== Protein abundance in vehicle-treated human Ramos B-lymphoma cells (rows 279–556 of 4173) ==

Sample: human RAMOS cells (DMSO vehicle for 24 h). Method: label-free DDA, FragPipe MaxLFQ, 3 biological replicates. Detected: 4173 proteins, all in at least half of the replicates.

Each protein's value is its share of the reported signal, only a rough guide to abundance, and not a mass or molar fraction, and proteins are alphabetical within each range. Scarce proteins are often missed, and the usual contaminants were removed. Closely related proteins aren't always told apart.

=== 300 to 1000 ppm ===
{"gene": "ABCE1", "name": "ATP-binding cassette sub-family E member 1"}
{"gene": "ACO2", "name": "Aconitate hydratase, mitochondrial"}
{"gene": "ACTG1", "name": "Actin, cytoplasmic 2"}
{"gene": "ACTN4", "name": "Alpha-actinin-4"}
{"gene": "ACTR2", "name": "Actin-related protein 2"}
{"gene": "AK2", "name": "Adenylate kinase 2, mitochondrial"}
{"gene": "AKR1B1", "name": "Aldo-keto reductase family 1 member B1"}
{"gene": "ALYREF", "name": "THO complex subunit 4"}
{"gene": "ARPC2", "name": "Actin-related protein 2/3 complex subunit 2"}
{"gene": "ARPC3", "name": "Actin-related protein 2/3 complex subunit 3"}
{"gene": "ARPC4", "name": "Actin-related protein 2/3 complex subunit 4"}
{"gene": "ATIC", "name": "Bifunctional purine biosynthesis protein ATIC"}
{"gene": "ATP1B3", "name": "Sodium/potassium-transporting ATPase subunit beta-3"}
{"gene": "ATP5F1D", "name": "ATP synthase F(1) complex subunit delta, mitochondrial"}
{"gene": "ATP5MG", "name": "ATP synthase F(0) complex subunit g, mitochondrial"}
{"gene": "ATP5PD", "name": "ATP synthase peripheral stalk subunit d, mitochondrial"}
{"gene": "ATP5PF", "name": "ATP synthase peripheral stalk subunit F6, mitochondrial"}
{"gene": "B2M", "name": "Beta-2-microglobulin"}
{"gene": "BANF1", "name": "Barrier-to-autointegration factor"}
{"gene": "C1QBP", "name": "Complement component 1 Q subcomponent-binding protein, mitochondrial"}
{"gene": "CACYBP", "name": "Calcyclin-binding protein"}
{"gene": "CAD", "name": "Multifunctional protein CAD"}
{"gene": "CAP1", "name": "Adenylyl cyclase-associated protein 1"}
{"gene": "CAPZB", "name": "F-actin-capping protein subunit beta"}
{"gene": "CBX3", "name": "Chromobox protein homolog 3"}
{"gene": "CCT5", "name": "T-complex protein 1 subunit epsilon"}
{"gene": "CDK9", "name": "Cyclin-dependent kinase 9"}
{"gene": "COPA", "name": "Coatomer subunit alpha"}
{"gene": "COX5A", "name": "Cytochrome c oxidase subunit 5A, mitochondrial"}
{"gene": "CS", "name": "Citrate synthase, mitochondrial"}
{"gene": "CSE1L", "name": "Exportin-2"}
{"gene": "DAZAP1", "name": "DAZ-associated protein 1"}
{"gene": "DCK", "name": "Deoxycytidine kinase"}
{"gene": "DDOST", "name": "Dolichyl-diphosphooligosaccharide--protein glycosyltransferase 48 kDa subunit"}
{"gene": "DDX17", "name": "Probable ATP-dependent RNA helicase DDX17"}
{"gene": "DDX39B", "name": "Spliceosome RNA helicase DDX39B"}
{"gene": "DEK", "name": "Protein DEK"}
{"gene": "DLD", "name": "Dihydrolipoyl dehydrogenase, mitochondrial"}
{"gene": "DNAJA1", "name": "DnaJ homolog subfamily A member 1"}
{"gene": "DUT", "name": "Deoxyuridine 5'-triphosphate nucleotidohydrolase, mitochondrial"}
{"gene": "EIF3A", "name": "Eukaryotic translation initiation factor 3 subunit A"}
{"gene": "EIF4E", "name": "Eukaryotic translation initiation factor 4E"}
{"gene": "EIF4G1", "name": "Eukaryotic translation initiation factor 4 gamma 1"}
{"gene": "ELAVL1", "name": "ELAV-like protein 1"}
{"gene": "EPRS1", "name": "Bifunctional glutamate/proline--tRNA ligase"}
{"gene": "ETFB", "name": "Electron transfer flavoprotein subunit beta"}
{"gene": "FEN1", "name": "Flap endonuclease 1"}
{"gene": "FKBP5", "name": "Peptidyl-prolyl cis-trans isomerase FKBP5"}
{"gene": "FUBP1", "name": "Far upstream element-binding protein 1"}
{"gene": "G3BP1", "name": "Ras GTPase-activating protein-binding protein 1"}
{"gene": "GLUD1", "name": "Glutamate dehydrogenase 1, mitochondrial"}
{"gene": "GSTO1", "name": "Glutathione S-transferase omega-1"}
{"gene": "GTF2I", "name": "General transcription factor II-I"}
{"gene": "HDAC1", "name": "Histone deacetylase 1"}
{"gene": "HINT1", "name": "Adenosine 5'-monophosphoramidase HINT1"}
{"gene": "HLA-B", "name": "HLA class I histocompatibility antigen, B alpha chain"}
{"gene": "HM13", "name": "Signal peptide peptidase"}
{"gene": "HNRNPH3", "name": "Heterogeneous nuclear ribonucleoprotein H3"}
{"gene": "HNRNPR", "name": "Heterogeneous nuclear ribonucleoprotein R"}
{"gene": "HSPB1", "name": "Heat shock protein beta-1"}
{"gene": "HSPH1", "name": "Heat shock protein 105 kDa"}
{"gene": "HYOU1", "name": "Hypoxia up-regulated protein 1"}
{"gene": "KHSRP", "name": "Far upstream element-binding protein 2"}
{"gene": "LARS1", "name": "Leucine--tRNA ligase, cytoplasmic"}
{"gene": "LMAN1", "name": "Protein ERGIC-53"}
{"gene": "LMAN2", "name": "Vesicular integral-membrane protein VIP36"}
{"gene": "LMNB1", "name": "Lamin-B1"}
{"gene": "MACROH2A1", "name": "Core histone macro-H2A.1"}
{"gene": "MAT2A", "name": "S-adenosylmethionine synthase isoform type-2"}
{"gene": "MCM3", "name": "DNA replication licensing factor MCM3"}
{"gene": "MCM5", "name": "DNA replication licensing factor MCM5"}
{"gene": "MCTS1", "name": "Malignant T-cell-amplified sequence 1"}
{"gene": "MSN", "name": "Moesin"}
{"gene": "MTHFD1", "name": "C-1-tetrahydrofolate synthase, cytoplasmic"}
{"gene": "MTHFD2", "name": "Bifunctional methylenetetrahydrofolate dehydrogenase/cyclohydrolase, mitochondrial"}
{"gene": "MYDGF", "name": "Myeloid-derived growth factor"}
{"gene": "MYL12B", "name": "Myosin regulatory light chain 12B"}
{"gene": "MZB1", "name": "Marginal zone B- and B1-cell-specific protein"}
{"gene": "NAP1L4", "name": "Nucleosome assembly protein 1-like 4"}
{"gene": "NEDD8", "name": "Ubiquitin-like protein NEDD8"}
{"gene": "NMT1", "name": "Glycylpeptide N-tetradecanoyltransferase 1"}
{"gene": "NPEPPS", "name": "Puromycin-sensitive aminopeptidase"}
{"gene": "PAK2", "name": "Serine/threonine-protein kinase PAK 2"}
{"gene": "PGD", "name": "6-phosphogluconate dehydrogenase, decarboxylating"}
{"gene": "PGM2", "name": "Phosphopentomutase"}
{"gene": "PHB2", "name": "Prohibitin-2"}
{"gene": "PNISR", "name": "Arginine/serine-rich protein PNISR"}
{"gene": "PNP", "name": "Purine nucleoside phosphorylase"}
{"gene": "PPP1CA", "name": "Serine/threonine-protein phosphatase PP1-alpha catalytic subunit"}
{"gene": "PPP2CA", "name": "Serine/threonine-protein phosphatase 2A catalytic subunit alpha isoform"}
{"gene": "PPP2R1A", "name": "Serine/threonine-protein phosphatase 2A 65 kDa regulatory subunit A alpha isoform"}
{"gene": "PRDX3", "name": "Thioredoxin-dependent peroxide reductase, mitochondrial"}
{"gene": "PRDX5", "name": "Peroxiredoxin-5, mitochondrial"}
{"gene": "PRDX6", "name": "Peroxiredoxin-6"}
{"gene": "PRPF19", "name": "Pre-mRNA-processing factor 19"}
{"gene": "PSMA1", "name": "Proteasome subunit alpha type-1"}
{"gene": "PSMA3", "name": "Proteasome subunit alpha type-3"}
{"gene": "PSMA4", "name": "Proteasome subunit alpha type-4"}
{"gene": "PSMA5", "name": "Proteasome subunit alpha type-5"}
{"gene": "PSMB2", "name": "Proteasome subunit beta type-2"}
{"gene": "PSMB4", "name": "Proteasome subunit beta type-4"}
{"gene": "PSMB8", "name": "Proteasome subunit beta type-8"}
{"gene": "PSMD11", "name": "26S proteasome non-ATPase regulatory subunit 11"}
{"gene": "PSMD2", "name": "26S proteasome non-ATPase regulatory subunit 2"}
{"gene": "PSME1", "name": "Proteasome activator complex subunit 1"}
{"gene": "PSME3", "name": "Proteasome activator complex subunit 3"}
{"gene": "RAB10", "name": "Ras-related protein Rab-10"}
{"gene": "RAB7A", "name": "Ras-related protein Rab-7a"}
{"gene": "RAC1", "name": "Ras-related C3 botulinum toxin substrate 1"}
{"gene": "RANBP1", "name": "Ran-specific GTPase-activating protein"}
{"gene": "RAP1B", "name": "Ras-related protein Rap-1b"}
{"gene": "RARS1", "name": "Arginine--tRNA ligase, cytoplasmic"}
{"gene": "RBBP7", "name": "Histone-binding protein RBBP7"}
{"gene": "RCC2", "name": "Protein RCC2"}
{"gene": "RFTN1", "name": "Raftlin"}
{"gene": "RHOA", "name": "Transforming protein RhoA"}
{"gene": "RPL35", "name": "Large ribosomal subunit protein uL29"}
{"gene": "RPL36A", "name": "Large ribosomal subunit protein eL42"}
{"gene": "RPN1", "name": "Dolichyl-diphosphooligosaccharide--protein glycosyltransferase subunit 1"}
{"gene": "RPS27", "name": "Small ribosomal subunit protein eS27"}
{"gene": "RPS29", "name": "Small ribosomal subunit protein uS14"}
{"gene": "RUVBL1", "name": "RuvB-like 1"}
{"gene": "SEC61B", "name": "Protein transport protein Sec61 subunit beta"}
{"gene": "SEPTIN6", "name": "Septin-6"}
{"gene": "SEPTIN7", "name": "Septin-7"}
{"gene": "SLC25A3", "name": "Solute carrier family 25 member 3"}
{"gene": "SLC7A5", "name": "Large neutral amino acids transporter small subunit 1"}
{"gene": "SLIRP", "name": "SRA stem-loop-interacting RNA-binding protein, mitochondrial"}
{"gene": "SNRPB", "name": "Small nuclear ribonucleoprotein-associated proteins B and B'"}
{"gene": "SNRPD2", "name": "Small nuclear ribonucleoprotein Sm D2"}
{"gene": "SNRPF", "name": "Small nuclear ribonucleoprotein F"}
{"gene": "SPTAN1", "name": "Spectrin alpha chain, non-erythrocytic 1"}
{"gene": "SRI", "name": "Sorcin"}
{"gene": "SRP14", "name": "Signal recognition particle 14 kDa protein"}
{"gene": "SRP9", "name": "Signal recognition particle 9 kDa protein"}
{"gene": "SSB", "name": "Lupus La protein"}
{"gene": "STIP1", "name": "Stress-induced-phosphoprotein 1"}
{"gene": "SYK", "name": "Tyrosine-protein kinase SYK"}
{"gene": "TAGLN2", "name": "Transgelin-2"}
{"gene": "TALDO1", "name": "Transaldolase"}
{"gene": "TMSB4X", "name": "Thymosin beta-4"}
{"gene": "TRA2B", "name": "Transformer-2 protein homolog beta"}
{"gene": "TRIM28", "name": "Transcription intermediary factor 1-beta"}
{"gene": "TUBB3", "name": "Tubulin beta-3 chain"}
{"gene": "TXNDC5", "name": "Thioredoxin domain-containing protein 5"}
{"gene": "U2AF1L5", "name": "Splicing factor U2AF 35 kDa subunit-like protein"}
{"gene": "U2SURP", "name": "U2 snRNP-associated SURP motif-containing protein"}
{"gene": "UBE2D3", "name": "Ubiquitin-conjugating enzyme E2 D3"}
{"gene": "UBE2I", "name": "SUMO-conjugating enzyme UBC9"}
{"gene": "UBE2V2", "name": "Ubiquitin-conjugating enzyme E2 variant 2"}
{"gene": "UQCRC2", "name": "Cytochrome b-c1 complex subunit 2, mitochondrial"}
{"gene": "VCP", "name": "Transitional endoplasmic reticulum ATPase"}
{"gene": "WDR1", "name": "WD repeat-containing protein 1"}
{"gene": "YARS1", "name": "Tyrosine--tRNA ligase, cytoplasmic"}

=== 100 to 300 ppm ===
{"gene": "AARS1", "protein name": "Alanine--tRNA ligase, cytoplasmic"}
{"gene": "ACAT2", "protein name": "Acetyl-CoA acetyltransferase, cytosolic"}
{"gene": "AHSA1", "protein name": "Activator of 90 kDa heat shock protein ATPase homolog 1"}
{"gene": "ANP32E", "protein name": "Acidic leucine-rich nuclear phosphoprotein 32 family member E"}
{"gene": "APEX1", "protein name": "DNA repair nuclease/redox regulator APEX1"}
{"gene": "API5", "protein name": "Apoptosis inhibitor 5"}
{"gene": "ARPC5", "protein name": "Actin-related protein 2/3 complex subunit 5"}
{"gene": "ATP1A1", "protein name": "Sodium/potassium-transporting ATPase subunit alpha-1"}
{"gene": "ATP5F1C", "protein name": "ATP synthase F(1) complex subunit gamma, mitochondrial"}
{"gene": "ATP5ME", "protein name": "ATP synthase F(0) complex subunit e, mitochondrial"}
{"gene": "BCAT1", "protein name": "Branched-chain-amino-acid aminotransferase, cytosolic"}
{"gene": "BZW1", "protein name": "eIF5-mimic protein 2"}
{"gene": "CAND1", "protein name": "Cullin-associated NEDD8-dissociated protein 1"}
{"gene": "CD79B", "protein name": "B-cell antigen receptor complex-associated protein beta chain"}
{"gene": "CDC37", "protein name": "Hsp90 co-chaperone Cdc37"}
{"gene": "CDC42", "protein name": "Cell division control protein 42 homolog"}
{"gene": "CDV3", "protein name": "Protein CDV3 homolog"}
{"gene": "CHORDC1", "protein name": "Cysteine and histidine-rich domain-containing protein 1"}
{"gene": "CLIC4", "protein name": "Chloride intracellular channel protein 4"}
{"gene": "COPB1", "protein name": "Coatomer subunit beta"}
{"gene": "COPG1", "protein name": "Coatomer subunit gamma-1"}
{"gene": "COX6C", "protein name": "Cytochrome c oxidase subunit 6C"}
{"gene": "CPNE3", "protein name": "Copine-3"}
{"gene": "CSNK2A2", "protein name": "Casein kinase II subunit alpha'"}
{"gene": "CSTB", "protein name": "Cystatin-B"}
{"gene": "DDX1", "protein name": "ATP-dependent RNA helicase DDX1"}
{"gene": "DDX18", "protein name": "ATP-dependent RNA helicase DDX18"}
{"gene": "DDX6", "protein name": "Probable ATP-dependent RNA helicase DDX6"}
{"gene": "DHX15", "protein name": "ATP-dependent RNA helicase DHX15"}
{"gene": "EIF2S1", "protein name": "Eukaryotic translation initiation factor 2 subunit 1"}
{"gene": "EIF2S2", "protein name": "Eukaryotic translation initiation factor 2 subunit 2"}
{"gene": "EIF2S3", "protein name": "Eukaryotic translation initiation factor 2 subunit 3"}
{"gene": "EIF3B", "protein name": "Eukaryotic translation initiation factor 3 subunit B"}
{"gene": "EIF3C", "protein name": "Eukaryotic translation initiation factor 3 subunit C"}
{"gene": "EIF3E", "protein name": "Eukaryotic translation initiation factor 3 subunit E"}
{"gene": "EIF3F", "protein name": "Eukaryotic translation initiation factor 3 subunit F"}
{"gene": "EIF4A3", "protein name": "Eukaryotic initiation factor 4A-III"}
{"gene": "EIF5", "protein name": "Eukaryotic translation initiation factor 5"}
{"gene": "EWSR1", "protein name": "RNA-binding protein EWS"}
{"gene": "FARSB", "protein name": "Phenylalanine--tRNA ligase beta subunit"}
{"gene": "GANAB", "protein name": "Neutral alpha-glucosidase AB"}
{"gene": "GART", "protein name": "Trifunctional purine biosynthetic protein adenosine-3"}
{"gene": "GMFB", "protein name": "Glia maturation factor beta"}
{"gene": "GOT1", "protein name": "Aspartate aminotransferase, cytoplasmic"}
{"gene": "HADH", "protein name": "Hydroxyacyl-coenzyme A dehydrogenase, mitochondrial"}
{"gene": "HADHA", "protein name": "Trifunctional enzyme subunit alpha, mitochondrial"}
{"gene": "HDAC2", "protein name": "Histone deacetylase 2"}
{"gene": "HDGF", "protein name": "Hepatoma-derived growth factor"}
{"gene": "HMGCS1", "protein name": "Hydroxymethylglutaryl-CoA synthase, cytoplasmic"}
{"gene": "HNRNPDL", "protein name": "Heterogeneous nuclear ribonucleoprotein D-like"}
{"gene": "HPRT1", "protein name": "Hypoxanthine-guanine phosphoribosyltransferase"}
{"gene": "HSD17B10", "protein name": "3-hydroxyacyl-CoA dehydrogenase type-2"}
{"gene": "HSPA4", "protein name": "Heat shock 70 kDa protein 4"}
{"gene": "ISG20", "protein name": "Interferon-stimulated gene 20 kDa protein"}
{"gene": "LAP3", "protein name": "Cytosol aminopeptidase"}
{"gene": "LONP1", "protein name": "Lon protease homolog, mitochondrial"}
{"gene": "LRPPRC", "protein name": "Leucine-rich PPR motif-containing protein, mitochondrial"}
{"gene": "LTA4H", "protein name": "Leukotriene A-4 hydrolase"}
{"gene": "LUC7L2", "protein name": "Putative RNA-binding protein Luc7-like 2"}
{"gene": "LYPLA1", "protein name": "Acyl-protein thioesterase 1"}
{"gene": "MARS1", "protein name": "Methionine--tRNA ligase, cytoplasmic"}
{"gene": "MCM2", "protein name": "DNA replication licensing factor MCM2"}
{"gene": "MCM4", "protein name": "DNA replication licensing factor MCM4"}
{"gene": "MCM6", "protein name": "DNA replication licensing factor MCM6"}
{"gene": "MT-CO2", "protein name": "Cytochrome c oxidase subunit 2"}
{"gene": "MYO9B", "protein name": "Unconventional myosin-IXb"}
{"gene": "NAA15", "protein name": "N-alpha-acetyltransferase 15, NatA auxiliary subunit"}
{"gene": "NAA50", "protein name": "N-alpha-acetyltransferase 50"}
{"gene": "NAMPT", "protein name": "Nicotinamide phosphoribosyltransferase"}
{"gene": "NARS1", "protein name": "Asparagine--tRNA ligase, cytoplasmic"}
{"gene": "NNT", "protein name": "NAD(P) transhydrogenase, mitochondrial"}
{"gene": "NUDC", "protein name": "Nuclear migration protein nudC"}
{"gene": "NUDT21", "protein name": "Cleavage and polyadenylation specificity factor subunit 5"}
{"gene": "OLA1", "protein name": "Obg-like ATPase 1"}
{"gene": "PDIA6", "protein name": "Protein disulfide-isomerase A6"}
{"gene": "PEBP1", "protein name": "Phosphatidylethanolamine-binding protein 1"}
{"gene": "PHB1", "protein name": "Prohibitin 1"}
{"gene": "PRPS1", "protein name": "Ribose-phosphate pyrophosphokinase 1"}
{"gene": "PSMA2", "protein name": "Proteasome subunit alpha type-2"}
{"gene": "PSMB3", "protein name": "Proteasome subunit beta type-3"}
{"gene": "PSMC1", "protein name": "26S proteasome regulatory subunit 4"}
{"gene": "PSMC2", "protein name": "26S proteasome regulatory subunit 7"}
{"gene": "PSMC3", "protein name": "26S proteasome regulatory subunit 6A"}
{"gene": "PSMC5", "protein name": "26S proteasome regulatory subunit 8"}
{"gene": "PSMD13", "protein name": "26S proteasome non-ATPase regulatory subunit 13"}
{"gene": "PSMD14", "protein name": "26S proteasome non-ATPase regulatory subunit 14"}
{"gene": "PSMD4", "protein name": "26S proteasome non-ATPase regulatory subunit 4"}
{"gene": "PSMD7", "protein name": "26S proteasome non-ATPase regulatory subunit 7"}
{"gene": "PUF60", "protein name": "Poly(U)-binding-splicing factor PUF60"}
{"gene": "RAB14", "protein name": "Ras-related protein Rab-14"}
{"gene": "RAB1B", "protein name": "Ras-related protein Rab-1B"}
{"gene": "RAD23B", "protein name": "UV excision repair protein RAD23 homolog B"}
{"gene": "RANBP2", "protein name": "E3 SUMO-protein ligase RanBP2"}
{"gene": "RPL37A", "protein name": "Large ribosomal subunit protein eL43"}
{"gene": "RPLP1", "protein name": "Large ribosomal subunit protein P1"}
{"gene": "RPS14", "protein name": "Small ribosomal subunit protein uS11"}
{"gene": "RPS26", "protein name": "Small ribosomal subunit protein eS26"}
{"gene": "RUVBL2", "protein name": "RuvB-like 2"}
{"gene": "SAFB", "protein name": "Scaffold attachment factor B1"}
{"gene": "SAFB2", "protein name": "Scaffold attachment factor B2"}
{"gene": "SARNP", "protein name": "SAP domain-containing ribonucleoprotein"}
{"gene": "SEPTIN2", "protein name": "Septin-2"}
{"gene": "SF3A1", "protein name": "Splicing factor 3A subunit 1"}
{"gene": "SF3B1", "protein name": "Splicing factor 3B subunit 1"}
{"gene": "SH3BGRL3", "protein name": "SH3 domain-binding glutamic acid-rich-like protein 3"}
{"gene": "SLC1A5", "protein name": "Neutral amino acid transporter B(0)"}
{"gene": "SLC2A1", "protein name": "Solute carrier family 2, facilitated glucose transporter member 1"}
{"gene": "SNRNP70", "protein name": "U1 small nuclear ribonucleoprotein 70 kDa"}
{"gene": "SNRPB2", "protein name": "U2 small nuclear ribonucleoprotein B''"}
{"gene": "SRM", "protein name": "Spermidine synthase"}
{"gene": "SRRM1", "protein name": "Serine/arginine repetitive matrix protein 1"}
{"gene": "SSBP1", "protein name": "Single-stranded DNA-binding protein, mitochondrial"}
{"gene": "SSR4", "protein name": "Translocon-associated protein subunit delta"}
{"gene": "ST13", "protein name": "Hsc70-interacting protein"}
{"gene": "SUB1", "protein name": "Activated RNA polymerase II transcriptional coactivator p15"}
{"gene": "TBCA", "protein name": "Tubulin-specific chaperone A"}
{"gene": "TLN1", "protein name": "Talin-1"}
{"gene": "TMED10", "protein name": "Transmembrane emp24 domain-containing protein 10"}
{"gene": "TNPO1", "protein name": "Transportin-1"}
{"gene": "TOP2A", "protein name": "DNA topoisomerase 2-alpha"}
{"gene": "TRAP1", "protein name": "Heat shock protein 75 kDa, mitochondrial"}
{"gene": "USP14", "protein name": "Ubiquitin carboxyl-terminal hydrolase 14"}
{"gene": "XPO1", "protein name": "Exportin-1"}
{"gene": "ZNF207", "protein name": "BUB3-interacting and GLEBS motif-containing protein ZNF207"}